**LOC100217217 – thioredoxin-dependent peroxiredoxin, Zea mays [B4FM07]**

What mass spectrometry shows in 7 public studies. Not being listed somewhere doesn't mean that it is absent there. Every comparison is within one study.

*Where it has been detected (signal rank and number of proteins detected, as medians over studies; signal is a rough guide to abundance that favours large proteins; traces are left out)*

- leaf | #87 of 1500 (3 studies, 45 to 88)
- leaf (Zea mays with Bipolaris maydis) | #200 of 680 (1 study)
- root (Zea mays with Herbaspirillum seropedicae) | #360 of 1000 (1 study)
- root | #590 of 1000 (3 studies, 300 to 950)

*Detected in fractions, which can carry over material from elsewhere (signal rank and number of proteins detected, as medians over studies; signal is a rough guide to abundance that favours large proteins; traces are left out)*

- leaf, depleted of abundant proteins | #170 of 2100 (1 study)

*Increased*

- Herbaspirillum seropedicae HRC54 inoculation vs uninoculated, in roots of maize seedlings (var. Dekalb 7815) grown in CaCl2 solution: 1.5x (n=3)

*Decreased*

- PEG osmotic stress vs control in tolerant line, in leaves of popcorn maize seedlings of the osmotic-tolerant inbred line 1824-2: 2.6x (n=3)
- PEG osmotic stress vs control in sensitive line, in leaves of popcorn maize seedlings of the osmotic-sensitive inbred line 1877-3: 3.5x (n=3)